Homo sapiens PDS5B Sister chromatid cohesion protein PDS5 homolog B (entries 1 to 252 of 1010)

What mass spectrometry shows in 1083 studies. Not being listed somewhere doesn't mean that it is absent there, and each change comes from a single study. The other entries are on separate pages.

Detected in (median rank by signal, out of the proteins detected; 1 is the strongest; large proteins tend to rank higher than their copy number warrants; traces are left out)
NALM-6 cells: rank 180 of 8100 (1 study)
MEL202 R625G-DEG cells: rank 200 of 7900 (1 study)
iPSC-derived neuronal cells: rank 200 of 7600 (1 study)
fibroblasts (Homo sapiens with Human betaherpesvirus 5): rank 210 of 6900 (1 study)
testis: rank 200 of 5700 (1 study)
iPSC-derived neural cells: rank 250 of 8300 (1 study)
cervical squamous cell carcinoma cells: rank 220 of 6300 (1 study)
D283 Med cells: rank 280 of 9600 (1 study)
T2 cells: rank 210 of 4700 (1 study)
SEM cells: rank 280 of 8100 (1 study)
KYSE-270 cells: rank 300 of 8300 (1 study)
embryoid bodies: rank 290 of 7200 (1 study)
KCNR cells: rank 330 of 8700 (1 study)
MCF7 and T47D cells: rank 320 of 7400 (1 study)
ML-2 cells: rank 310 of 5800 (1 study)
fibroblasts (Homo sapiens with Murine respirovirus): rank 360 of 7300 (1 study)
HLE-B3 cells: rank 290 of 4600 (1 study)
K029A cells: rank 360 of 6600 (1 study)
iPSC-derived retinal pigment epithelium: rank 400 of 7600 (1 study)
LNCaP AI cells: rank 380 of 6700 (1 study)
HFFF-TERT fibroblasts (Homo sapiens with Human betaherpesvirus 5): rank 410 of 7000 (2 studies, 320 to 500)
MAST109 cells: rank 460 of 8700 (1 study)
HaCaT cells (Homo sapiens with Human alphaherpesvirus 1): rank 380 of 5800 (1 study)
JJN-3 cells: rank 460 of 8400 (1 study)
OCI-Ly1 cells: rank 450 of 7900 (1 study)
NCI-H1568 cells: rank 440 of 7200 (1 study)
TIG-3 cells: rank 440 of 6700 (1 study)
TEX cells: rank 440 of 6800 (1 study)
TT cells: rank 490 of 8100 (1 study)
MDA-MB-231-LM2 cells: rank 410 of 5600 (1 study)
SNU-C5 cells (Homo sapiens with Escherichia coli): rank 530 of 9100 (1 study)
Mast97 cells: rank 520 of 8700 (1 study)
HFFF-TERT fibroblasts (Homo sapiens with human cytomegalovirus): rank 430 of 5800 (1 study)
peripheral blood leukemia cells: rank 440 of 5600 (3 studies, 410 to 500)
MOLT-4 cells: rank 440 of 5600 (2 studies, 400 to 480)
nasal mucosa: rank 370 of 4000 (1 study)
PL-21 cells: rank 460 of 5700 (1 study)
ARPE-19 cells: rank 490 of 6600 (2 studies, 460 to 520)
renal proximal tubular epithelial cells (Homo sapiens with BK polyomavirus): rank 530 of 7500 (1 study)
bone marrow plasma cells: rank 470 of 5900 (1 study)
SNU-C5 cells: rank 550 of 8000 (1 study)
NCI-H929 cells: rank 590 of 8500 (1 study)
synovial membrane: rank 540 of 7000 (1 study)
Ewing sarcoma xenograft tumors (Homo sapiens with Mus musculus): rank 480 of 5600 (1 study)
1BR3-hTERT cells: rank 560 of 7400 (1 study)
THP-1 macrophages (Homo sapiens with Vaccinia virus): rank 550 of 7200 (1 study)
renal proximal tubular epithelial cells: rank 570 of 7500 (1 study)
peripheral blood AML blasts: rank 490 of 5500 (1 study)
CD34+ hematopoietic stem/progenitor cells: rank 550 of 7000 (1 study)
ME-1 cells: rank 500 of 5800 (1 study)
HFFF2 cells (Homo sapiens with Human betaherpesvirus 5): rank 550 of 6800 (1 study)
iPSC-derived cardioids: rank 460 of 4600 (1 study)
stem cell-derived cerebral organoids: rank 500 of 5600 (1 study)
NCI-H660 cells: rank 670 of 9500 (1 study)
293T cells (Homo sapiens with Severe acute respiratory syndrome coronavirus 2): rank 610 of 7600 (1 study)
embryonic stem cells: rank 620 of 7100 (6 studies, 250 to 2700)
CD4+CCR6+ T cells: rank 520 of 5000 (1 study)
COR-L24 cells: rank 690 of 8500 (1 study)
SKM-1 cells: rank 580 of 6000 (1 study)
urothelial cells: rank 670 of 7500 (1 study)
midbrain organoids: rank 620 of 6300 (1 study)
LM2 cells: rank 670 of 7400 (1 study)
urothelial cells (Homo sapiens with BK polyomavirus): rank 680 of 7500 (1 study)
acute myeloid leukemia cells: rank 520 of 4300 (1 study)
SIG-M5 cells: rank 610 of 5800 (1 study)
iPSC-derived cardiac cells: rank 680 of 6800 (1 study)
anterior lens capsule: rank 610 of 5500 (1 study)
cultured breast cell line: rank 690 of 6900 (1 study)
RC-K8 cells: rank 740 of 7800 (1 study)
Huh7 cells (Homo sapiens with MERS coronavirus): rank 700 of 6900 (1 study)
right atrial appendage: rank 530 of 3900 (1 study)
HPAC cells: rank 670 of 6100 (1 study)
PLB-985 cells: rank 660 of 5900 (1 study)
OCI-AML5 cells: rank 660 of 5900 (1 study)
KG-1 cells: rank 680 of 6000 (1 study)
cancer cell lines: rank 730 of 6900 (2 studies, 420 to 1000)
KG-1a cells: rank 680 of 6000 (1 study)
SET-2 cells: rank 680 of 5900 (1 study)
lymphoblastoid cells: rank 530 of 3600 (2 studies, 450 to 610)
fibroblasts (Homo sapiens with human cytomegalovirus): rank 720 of 6600 (1 study)
RS4;11 cells: rank 680 of 5800 (1 study)
HEL92.1.7 cells: rank 690 of 5800 (1 study)
SU.86.86 cells: rank 820 of 7900 (1 study)
N/TERT-1 keratinocytes: rank 760 of 6900 (1 study)
HSMM-C3 cells: rank 600 of 4100 (1 study)
SNU-423 cells: rank 760 of 6600 (1 study)
A673 cells: rank 740 of 5900 (2 studies, 190 to 1300)
EOL-1 cells: rank 740 of 5900 (1 study)
A549-hACE2 cells: rank 800 of 6700 (1 study)
A549-hACE2 cells (Homo sapiens with Severe acute respiratory syndrome coronavirus 2): rank 800 of 6700 (1 study)
fibroblasts: rank 830 of 7000 (4 studies, 370 to 1800)
JeKo-1 cells: rank 740 of 5500 (1 study)
naive T cells: rank 730 of 5400 (1 study)
HFFF-TERT fibroblasts: rank 830 of 6900 (2 studies, 520 to 1100)
Hep3B2.1-7 cells: rank 810 of 6600 (1 study)
MDA-MB-468 cells: rank 750 of 5600 (5 studies, 270 to 1100)
thymus: rank 570 of 3100 (1 study)
A549 cells (Homo sapiens with Human adenovirus C serotype 5): rank 770 of 5600 (1 study)
HFFF-TERT fibroblasts (Homo sapiens with Vaccinia virus): rank 850 of 6900 (2 studies, 540 to 1200)
GAMG cells: rank 870 of 7000 (2 studies, 790 to 950)
U1 cells (Homo sapiens with Human immunodeficiency virus 1): rank 850 of 6400 (1 study)
293T cells: rank 780 of 5400 (2 studies, 620 to 930)
peripheral blood leukocytes: rank 680 of 4100 (1 study)
skin-derived mast cells: rank 690 of 4100 (1 study)
giant cell tumor of bone cells: rank 900 of 7000 (1 study)
HMy2.C1R cells: rank 950 of 7700 (1 study)
SD-1 cells: rank 820 of 5700 (1 study)
cerebral organoids: rank 810 of 5400 (7 studies, 550 to 2400)
Huh7 cells (Homo sapiens with SARS coronavirus): rank 890 of 6500 (1 study)
P12-ICHIKAWA cells: rank 650 of 3300 (1 study)
glioma stem cells: rank 950 of 7000 (3 studies, 370 to 1700)
pleura: rank 840 of 5500 (1 study)
Flp-In T-REx 293 cells: rank 1000 of 8300 (1 study)
iPSC-derived astrocytes (Homo sapiens with JC polyomavirus): rank 990 of 7600 (1 study)
colorectal cancer organoids: rank 910 of 6300 (2 studies, 430 to 1400)
iPS cells: rank 710 of 3800 (4 studies, 620 to 2300)
WaGa cells (Homo sapiens with Merkel cell polyomavirus): rank 740 of 4200 (1 study)
SW1990 cells: rank 980 of 7000 (1 study)
T-ALL cells: rank 820 of 4800 (2 studies, 620 to 1000)
NB4 cells: rank 840 of 4900 (2 studies, 580 to 1100)
osteosarcoma cells: rank 1000 of 7100 (1 study)
PeTa cells: rank 730 of 3700 (1 study)
memory T cells: rank 910 of 5500 (1 study)
SH-SY5Y cells: rank 1000 of 7100 (15 studies, middle half 490 to 1800)
OCI-AML2 cells: rank 890 of 5200 (2 studies, 680 to 1100)
foreskin fibroblasts: rank 1000 of 7200 (1 study)
WM239A cells: rank 1000 of 7200 (1 study)
VCaP cells: rank 990 of 6300 (2 studies, 740 to 1200)
neurons: rank 950 of 5800 (1 study)
A549 cells (Homo sapiens with Simian adenovirus Y25 with Severe acute respiratory syndrome coronavirus 2): rank 1000 of 6400 (1 study)
pluripotent stem cell-derived neurons: rank 800 of 4100 (1 study)
MKL-1 cells (Homo sapiens with Merkel cell polyomavirus): rank 790 of 3900 (1 study)
CD34+ bone marrow cells: rank 810 of 4100 (1 study)
OMM2.3 cells: rank 740 of 3300 (1 study)
CD3+ T cells: rank 720 of 3100 (1 study)
THP-1 cells (Homo sapiens with Semliki Forest virus): rank 910 of 4900 (1 study)
craniopharyngioma: rank 780 of 3600 (1 study)
T24 cells: rank 990 of 5700 (3 studies, 690 to 2600)
NB1 cells: rank 1200 of 8300 (2 studies, 280 to 2100)
SW480 and SW620 cells: rank 790 of 3700 (1 study)
metastatic pancreatic ductal adenocarcinoma tumor: rank 1100 of 7000 (1 study)
double-positive cells: rank 1000 of 5800 (1 study)
PNT1A cells: rank 960 of 5300 (1 study)
UPMD2 cells: rank 740 of 3200 (1 study)
92-1 cells: rank 720 of 2900 (1 study)
PEER cells: rank 780 of 3400 (1 study)
MO3.13 cells: rank 550 of 1700 (3 studies, 450 to 930)
pancreatic neuroendocrine neoplasm: rank 1100 of 7000 (1 study)
HT-1080 cells: rank 960 of 5000 (5 studies, 870 to 3100)
UT-7 cells: rank 1000 of 5900 (1 study)
low-grade serous ovarian cancer cells: rank 780 of 3400 (1 study)
RKO cells: rank 1000 of 5900 (7 studies, 240 to 1400)
conventional CD4+ T cells: rank 740 of 3000 (1 study)
MM6 cells: rank 1000 of 5900 (1 study)
peripheral blood mononuclear cells: rank 1000 of 5900 (5 studies, 190 to 2300)
A-498 cells: rank 1200 of 7400 (1 study)
prostate cancer cells: rank 1100 of 7100 (3 studies, 720 to 3400)
UPMM3 cells: rank 780 of 3200 (1 study)
LOUCY cells: rank 830 of 3600 (1 study)
SUM159PT cells: rank 1000 of 5600 (5 studies, 340 to 3300)
intestinal organoid monolayers (Homo sapiens with microbial community): rank 1100 of 6300 (1 study)
regulatory T cells: rank 780 of 3100 (1 study)
LS180 cells: rank 1500 of 11000 (1 study)
Mono-Mac-6 cells: rank 1100 of 6000 (1 study)
neural progenitor cells: rank 1200 of 7300 (3 studies, 1000 to 1300)
KMS-34 cells: rank 970 of 4700 (1 study)
RH36 cells: rank 930 of 4300 (1 study)
Merkel cell carcinoma xenograft tumor (Homo sapiens with Mus musculus): rank 1500 of 11000 (1 study)
lentoid bodies: rank 1300 of 8700 (1 study)
induced pluripotent stem cells: rank 1200 of 7500 (16 studies, middle half 820 to 1800)
1321N1 cells: rank 1500 of 11000 (1 study)
medulloblastoma: rank 1300 of 7700 (2 studies, 1000 to 1500)
GSC456 glioblastoma stem cells: rank 1200 of 7000 (1 study)
BT-549 cells: rank 1100 of 5900 (4 studies, 250 to 2000)
iPSC-derived podocytes: rank 850 of 3400 (1 study)
ERα-CALUX cells: rank 1000 of 4700 (1 study)
Hs 578T cells: rank 1100 of 5600 (2 studies, 610 to 1600)
induced regulatory T cells: rank 870 of 3500 (1 study)
U937 cells: rank 1100 of 5400 (6 studies, 430 to 1500)
breast: rank 1100 of 5900 (3 studies, 830 to 3400)
patient-derived glioblastoma cells: rank 950 of 4100 (1 study)
HFFF2 cells: rank 1200 of 6700 (1 study)
OV231 cells: rank 1300 of 7200 (1 study)
SK-MEL-28 cells: rank 1200 of 7000 (2 studies, 1100 to 1400)
iPSC-derived microglia: rank 1200 of 6700 (2 studies, 730 to 1700)
CHME3 cells: rank 920 of 3800 (1 study)
naive B cells: rank 870 of 3300 (2 studies, 800 to 950)
cortical organoids: rank 1100 of 4900 (4 studies, 300 to 1200)
CD4+ T cells: rank 1100 of 5200 (4 studies, 730 to 2000)
gastric cancer cell lines: rank 1300 of 7500 (1 study)
HaCaT cells: rank 1300 of 7100 (4 studies, 380 to 2800)
cultured cancer cells: rank 1400 of 8300 (1 study)
Ewing sarcoma cells: rank 1300 of 7300 (1 study)
monocytes (Homo sapiens with Zika virus): rank 840 of 2800 (1 study)
LPS141 cells: rank 1300 of 6600 (1 study)
urothelial tumoroids: rank 980 of 3800 (1 study)
HK-2 cells (Homo sapiens with Severe acute respiratory syndrome coronavirus 2): rank 1100 of 4300 (1 study)
C-28/I2 cells: rank 1000 of 3800 (1 study)
MFM223 and MDA-MB-231 cells: rank 1300 of 6900 (1 study)
telencephalic organoids: rank 1200 of 5900 (1 study)
lymphoma cell lines: rank 1500 of 9100 (1 study)
osteoblasts: rank 1400 of 7100 (1 study)
KARPAS-45 cells: rank 940 of 3400 (1 study)
OCI-AML3 cells: rank 1100 of 4300 (3 studies, 620 to 1600)
adipose tissue mast cells: rank 900 of 3000 (1 study)
Jurkat cells: rank 1200 of 5600 (19 studies, middle half 750 to 1700)
MOLM-13 cells: rank 1200 of 4800 (4 studies, 500 to 2000)
SK-N-BE(2) cells (Homo sapiens with Human alphaherpesvirus 3): rank 1300 of 5600 (1 study)
MOLT-16 cells: rank 980 of 3400 (1 study)
blood neutrophils: rank 1100 of 3900 (8 studies, middle half 600 to 1400)
tumor: rank 1300 of 6200 (1 study)
AML cells: rank 1300 of 5800 (4 studies, 460 to 4400)
skin tumor: rank 1400 of 6500 (1 study)
medulloblastoma tumor: rank 1600 of 8300 (1 study)
DKFZ-BT66 cells: rank 1300 of 5700 (1 study)
A549-ACE2 cells (Homo sapiens with Severe acute respiratory syndrome coronavirus 2): rank 1300 of 5700 (3 studies, 1000 to 1900)
activated CD4+ T cells: rank 1000 of 3400 (1 study)
A549-ACE2 cells: rank 1300 of 5700 (3 studies, 1000 to 1900)
intermediate monocytes: rank 1100 of 4100 (1 study)
SK-MEL-147 cells: rank 1600 of 8000 (1 study)
KBM-7 cells: rank 1500 of 7500 (1 study)
AC16 cells (Homo sapiens with Severe acute respiratory syndrome coronavirus 2): rank 1200 of 4400 (1 study)
SaOS-2 cells: rank 1300 of 5400 (2 studies, 950 to 1600)
ventricular zone: rank 890 of 2600 (1 study)
BxPC-3 cells: rank 1000 of 3400 (2 studies)
neural stem cells: rank 1600 of 8400 (2 studies, 1100 to 2200)
KM12L4a cells: rank 1300 of 5600 (1 study)
kidney tubular epithelial cells: rank 1700 of 9200 (1 study)
Ramos cells: rank 1200 of 4500 (5 studies, 810 to 2200)
OMM2.5 cells: rank 1000 of 3400 (1 study)
hESC-derived organoids: rank 1500 of 7200 (1 study)
HT-29 cells: rank 1500 of 7100 (6 studies, 270 to 2700)
enteroids: rank 1400 of 6300 (1 study)
HFF-1 cells: rank 1300 of 5400 (3 studies, 330 to 3800)
UPMM2 cells: rank 1000 of 3000 (1 study)
A549 cells (Homo sapiens with Influenza B virus): rank 1300 of 5300 (1 study)
proximal tubular epithelial cells: rank 1500 of 6400 (1 study)
neutrophils: rank 1000 of 3100 (4 studies, 740 to 1700)
cortical plate: rank 930 of 2600 (1 study)
SK-MEL-239 cells: rank 1300 of 4700 (1 study)
kidney tubulointerstitium: rank 1500 of 6800 (1 study)
Capan-2 cells: rank 1300 of 4900 (1 study)
BT-20 cells: rank 1400 of 6000 (2 studies, 280 to 2600)
HL-60 cells: rank 1200 of 4600 (6 studies, 440 to 2200)
iPSC-derived cardiomyocytes: rank 1400 of 6100 (6 studies, 1000 to 3700)
143B cells: rank 1300 of 4500 (1 study)
hCMEC/D3 cells: rank 1400 of 5500 (2 studies, 340 to 2400)
A549 cells (Homo sapiens with Influenza A virus): rank 1600 of 7100 (4 studies, 650 to 2200)
mobilized peripheral blood CD34+ cells: rank 1700 of 8300 (1 study)
naive pluripotent stem cells: rank 1200 of 4300 (1 study)
SKOV3-IP1 cells: rank 1500 of 6300 (1 study)
low-density neutrophils: rank 1100 of 3200 (1 study)